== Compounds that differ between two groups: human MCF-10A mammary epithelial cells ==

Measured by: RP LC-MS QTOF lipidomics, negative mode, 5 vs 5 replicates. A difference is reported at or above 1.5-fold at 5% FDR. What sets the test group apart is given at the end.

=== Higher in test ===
PG 22:4_22:6 | 3.3x, 5/5 agree
PG 20:4_22:6 | 3.2x, 5/5 agree
PG 18:2_22:6 | 2.5x, 5/5 agree
PC 18:0_20:4 | 2.2x, 5/5 agree
PE 16:0_20:4 | 1.9x, 5/5 agree
PE 18:1_20:4 | 1.6x, 5/5 agree

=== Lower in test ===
PE O-18:2_20:5 | 300000x, 5/5 agree
PI 16:0_20:5 | 7600x, 5/5 agree
PC 18:1_20:5 | 1600x, 5/5 agree
PI 18:0_20:5 | 39x, 5/5 agree
PE O-16:1_20:5 | 24x, 5/5 agree
PE O-18:1_20:5 | 18x, 5/5 agree
PC 16:0_20:5 | 15x, 5/5 agree
PG 22:5_22:6 | 11x, 5/5 agree
PE 18:0_20:5 | 8.4x, 5/5 agree
PG 20:5_22:6 | 4.9x, 5/5 agree
PE 18:1_20:5 | 4.2x, 5/5 agree
PI 18:1_20:5 | 3.9x, 5/5 agree
PG 22:6_22:6 | 2.6x, 5/5 agree

What differed: omega-6/omega-3 ratio 10:1 vs 1:1 supplementation, in PIK3CA H1047R/+ cells. MCF-10A mammary epithelial cells carrying a knocked-in PIK3CA H1047R allele, which constitutively activates PI3K signalling, were grown with arachidonic acid plus EPA and DHA. The omega-6/omega-3 ratio was either 10:1, resembling a Western diet, or the 1:1 reference. Whole-cell lipids were analysed by reversed-phase LC-MS in negative ion mode.

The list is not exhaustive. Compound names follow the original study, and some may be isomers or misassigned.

Arachidonate-containing PC and PE species and PG species pairing 22:6 with 22:4, 20:4 or 18:2 rise, while EPA-containing phospholipids across PE, PI, PC and PG fall, following the fatty acids supplied. PG species pairing 22:6 with 22:5, 20:5 or 22:6 also fall. The several-thousand-fold and larger decreases, such as those of PE O-18:2_20:5 and PI 16:0_20:5, probably reflect species near the detection limit, so their magnitudes are not reliable.